# SPTB (Spectrin beta chain, erythrocytic) in Homo sapiens (entries 1 to 180 of 361)

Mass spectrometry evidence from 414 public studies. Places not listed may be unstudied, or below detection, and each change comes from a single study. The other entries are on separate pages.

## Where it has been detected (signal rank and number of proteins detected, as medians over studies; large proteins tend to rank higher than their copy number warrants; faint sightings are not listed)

- infected red blood cells (Plasmodium falciparum with Homo sapiens)  #11 of 1900 (1 study)
- bone marrow reticulocytes  #12 of 1700 (1 study)
- reticulocytes  #10 of 1200 (1 study)
- cerebral thrombus  #7 of 530 (1 study)
- lymph node perfusate  #17 of 1500 (1 study)
- red blood cells  #10 of 490 (9 studies, middle half 9 to 13)
- blood  #22 of 950 (3 studies, 19 to 44)
- temporal artery  #47 of 4200 (1 study)
- pleura  #55 of 5500 (1 study)
- intervertebral disc  #32 of 1400 (1 study)
- thrombus  #44 of 1800 (2 studies, 24 to 65)
- synovial membrane  #92 of 7000 (1 study)
- mural thrombus  #48 of 1700 (1 study)
- skull bone marrow  #80 of 4300 (1 study)
- occipital artery  #100 of 4200 (1 study)
- jaw bone  #24 of 190 (1 study)
- intervertebral disc (Homo sapiens with Mycobacterium tuberculosis)  #77 of 1400 (1 study)
- skull  #140 of 4200 (2 studies, 110 to 160)
- pelvis  #170 of 5400 (1 study)
- vertebra bone marrow  #170 of 5400 (1 study)
- blood neutrophils  #150 of 4000 (3 studies, 140 to 2000)
- pelvis bone marrow  #180 of 5500 (1 study)
- prostate tumor xenograft  #100 of 1500 (1 study)
- vertebra  #210 of 5700 (1 study)
- type 2 skeletal muscle fibers  #130 of 1900 (1 study)
- leukocytes  #92 of 880 (1 study)
- subcutaneous adipose tissue  #180 of 3100 (4 studies, 160 to 370)
- wound fluid  #90 of 750 (1 study)
- cerebral arteries  #68 of 430 (1 study)
- lung  #190 of 3100 (9 studies, middle half 170 to 620)
- skeletal muscle interstitial fluid  #68 of 380 (1 study)
- meninges  #180 of 2800 (2 studies, 100 to 260)
- adrenal medulla  #200 of 2400 (1 study)
- left atrial appendage  #190 of 2200 (1 study)
- uterosacral ligament  #130 of 870 (1 study)
- type 1 skeletal muscle fibers  #200 of 1900 (1 study)
- alveoli  #180 of 1400 (1 study)
- sonicate fluid  #200 of 1900 (2 studies, 53 to 360)
- prefrontal cortex  #440 of 8500 (1 study)
- breast  #250 of 2600 (3 studies, 200 to 480)
- sural nerve  #150 of 920 (1 study)
- placental villi  #300 of 3200 (1 study)
- surgical drain fluid  #220 of 1700 (1 study)
- platelets  #290 of 3100 (7 studies, 130 to 730)
- anterior lens capsule  #390 of 5500 (1 study)
- placental villi (Homo sapiens with Zika virus)  #300 of 3200 (1 study)
- skin mast cells  #300 of 2900 (1 study)
- ABC-1 cells  #320 of 3300 (1 study)
- brain capillary  #110 of 390 (1 study)
- heart left ventricle  #320 of 3100 (5 studies, 200 to 450)
- metastatic tumor  #270 of 2100 (1 study)
- right atrium  #440 of 5200 (2 studies, 180 to 700)
- kidney tubulointerstitium  #510 of 6800 (1 study)
- craniopharyngioma  #400 of 3600 (1 study)
- entorhinal cortex  #460 of 4800 (1 study)
- spleen  #390 of 3200 (1 study)
- head and neck squamous cell carcinoma tumor  #680 of 9200 (1 study)
- adipose tissue mast cells  #390 of 3000 (1 study)
- epithelium overlying fibroblastic foci  #380 of 2500 (1 study)
- metastatic pancreatic ductal adenocarcinoma tumor  #630 of 7000 (1 study)
- imBMEP-A cells  #450 of 3500 (1 study)
- CA1 region of hippocampus  #560 of 5300 (1 study)
- drain fluid  #310 of 1500 (1 study)
- blood platelets  #360 of 1900 (3 studies, 130 to 670)
- jejunal enterocytes  #650 of 6200 (1 study)
- temporal lobe  #520 of 3800 (1 study)
- hematopoietic stem cells  #500 of 3500 (1 study)
- muscle-tendon tissue  #470 of 3000 (1 study)
- visceral adipose tissue  #410 of 2300 (3 studies, 240 to 560)
- adrenal gland  #710 of 6300 (3 studies, 690 to 2400)
- UT-7 cells  #720 of 5900 (1 study)
- occipital cortex  #590 of 3800 (1 study)
- carotid atherosclerotic plaque  #530 of 3000 (2 studies, 180 to 870)
- cerebellar cortex  #370 of 1500 (1 study)
- kidney  #610 of 3800 (4 studies, 120 to 3000)
- brain  #660 of 4500 (4 studies, 560 to 1400)
- left atrium  #730 of 5300 (1 study)
- perirhinal cortex  #710 of 4900 (1 study)
- skeletal muscle fibers  #480 of 2200 (7 studies, 300 to 680)
- pancreatic stroma  #460 of 2000 (1 study)
- parietal cortex  #640 of 3700 (1 study)
- lung tumor  #800 of 5700 (4 studies, 380 to 2000)
- myocardium  #570 of 2800 (1 study)
- skeletal muscle  #490 of 2100 (17 studies, middle half 220 to 710)
- nasal mucosa  #530 of 2400 (2 studies, 470 to 580)
- TT cells  #970 of 8100 (1 study)
- medulla oblongata  #590 of 2900 (1 study)
- pancreatic neuroendocrine neoplasm  #910 of 7000 (1 study)
- white matter  #550 of 2600 (3 studies, 280 to 1800)
- iPSC-derived cardioids  #750 of 4600 (1 study)
- synovial fluid  #240 of 490 (1 study)
- paraganglioma  #660 of 3500 (1 study)
- premotor cortex  #680 of 3700 (1 study)
- interventricular septum  #840 of 5400 (1 study)
- cerebellum  #700 of 3700 (5 studies, 120 to 1300)
- peripheral nerve  #250 of 450 (1 study)
- medulloblastoma tumor  #1100 of 8300 (1 study)
- iPSC-derived cardiomyocytes  #840 of 4600 (6 studies, 400 to 3800)
- infrarenal aorta  #600 of 2300 (1 study)
- peripheral blood AML blasts  #920 of 5500 (1 study)
- heart  #730 of 3500 (4 studies, 320 to 860)
- glomeruli  #790 of 4000 (2 studies, 690 to 890)
- left ventricle myocardium  #680 of 2800 (1 study)
- glioblastoma  #570 of 2000 (4 studies, 280 to 780)
- skin  #720 of 3200 (10 studies, middle half 220 to 1600)
- blood plasma  #390 of 840 (3 studies, 190 to 640)
- HEL92.1.7 cells  #1000 of 5800 (1 study)
- jejunal mucosa  #1100 of 6400 (1 study)
- meningioma  #560 of 1600 (2 studies, 85 to 1000)
- bile  #630 of 2000 (2 studies, 190 to 1100)
- retina  #900 of 4100 (2 studies, 800 to 1000)
- thyroid gland  #910 of 4100 (2 studies, 430 to 1400)
- medulloblastoma  #1300 of 7700 (2 studies, 1000 to 1500)
- abdominal aorta  #350 of 600 (1 study)
- glomerulus  #620 of 1800 (4 studies, 390 to 900)
- left ventricle  #980 of 4700 (4 studies, 320 to 1400)
- NCI-H1975 cells  #800 of 3000 (1 study)
- outer annulus fibrosus  #560 of 1500 (1 study)
- aqueous humor  #410 of 780 (1 study)
- colon submucosa/wall  #800 of 3000 (1 study)
- soleus muscle  #1000 of 4700 (2 studies, 700 to 1300)
- gingival crevicular fluid (Homo sapiens with microbial community)  #730 of 2500 (1 study)
- melanoma  #1100 of 6100 (2 studies, 270 to 2000)
- stem cell-derived cardiomyocyte aggregates  #940 of 4000 (1 study)
- SET-2 cells  #1200 of 5900 (1 study)
- aortic smooth muscle cells  #1100 of 5300 (1 study)
- dentate gyrus  #1100 of 4900 (1 study)
- testis  #1200 of 5700 (1 study)
- lens  #480 of 980 (1 study)
- mitral valve  #840 of 3000 (1 study)
- esophagus  #1300 of 5800 (3 studies, 310 to 2100)
- skin-derived mast cells  #1100 of 4100 (1 study)
- liver  #1200 of 4800 (16 studies, middle half 980 to 2100)
- gingival crevicular fluid  #510 of 880 (1 study)
- nucleus pulposus  #500 of 830 (1 study)
- oral squamous cell carcinoma  #1200 of 4600 (1 study)
- colon  #1100 of 4300 (7 studies, 240 to 1900)
- peripheral blood mononuclear cells  #1400 of 6300 (3 studies, 45 to 1900)
- placenta  #790 of 2000 (2 studies, 740 to 840)
- cerebral organoids  #1500 of 6800 (3 studies, 1300 to 4800)
- hippocampus  #1200 of 4200 (3 studies, 680 to 1500)
- right atrial appendage  #1100 of 3900 (1 study)
- chorionic villi  #720 of 1500 (1 study)
- MO3.13 cells  #800 of 1800 (2 studies, 500 to 1100)
- carotid artery  #880 of 2200 (1 study)
- Purkinje cells  #1100 of 3400 (1 study)
- ovary  #940 of 2300 (1 study)
- gingiva  #760 of 1400 (1 study)
- CD34+ bone marrow cells  #1300 of 4100 (1 study)
- AML blasts  #1500 of 5000 (1 study)
- bronchoalveolar lavage fluid  #1400 of 4600 (1 study)
- cardiac organoids  #1500 of 5200 (2 studies, 720 to 2300)
- midbrain organoids  #1600 of 6300 (1 study)
- thoracic aorta  #1700 of 6800 (1 study)
- Burkitt lymphoma tumor  #1400 of 4900 (1 study)
- white blood cells  #960 of 2100 (2 studies, 260 to 1700)
- bone marrow plasma cells  #1500 of 4900 (2 studies, 270 to 2700)
- peripheral blood leukemia cells  #1600 of 5600 (3 studies, 1100 to 2300)
- urine  #1000 of 2300 (1 study)
- frontal cortex  #1400 of 3900 (4 studies, 430 to 2800)
- high-grade glioma  #1500 of 4600 (1 study)
- neutrophils  #1600 of 5000 (1 study)
- hCMEC/D3 cells  #1300 of 3200 (1 study)
- cerebral cortex  #1800 of 5500 (4 studies, 650 to 2800)
- pancreatic tumor  #2100 of 8200 (2 studies, 1800 to 2500)
- tonsil  #1100 of 2200 (1 study)
- thyroid  #1100 of 1900 (3 studies, 240 to 1100)
- RC-K8 cells  #2100 of 7800 (1 study)
- uterine fluid  #1200 of 2400 (1 study)
- anus  #1300 of 2600 (1 study)
- urinary bladder  #1700 of 4600 (1 study)
- intestine  #1300 of 2400 (2 studies, 1200 to 1300)
- SaOS-2 cells  #2200 of 7000 (1 study)
- seminal vesicle  #1100 of 1800 (1 study)
- acute myeloid leukemia cells  #1700 of 4300 (1 study)
- cardiac microtissue  #1500 of 3300 (1 study)
- H460 cells  #2100 of 6500 (1 study)
- colon mucosa  #1600 of 3700 (4 studies, 1200 to 2300)
- H441 cells  #2300 of 7600 (3 studies, 1700 to 3400)
- trigeminal ganglion  #1300 of 2300 (1 study)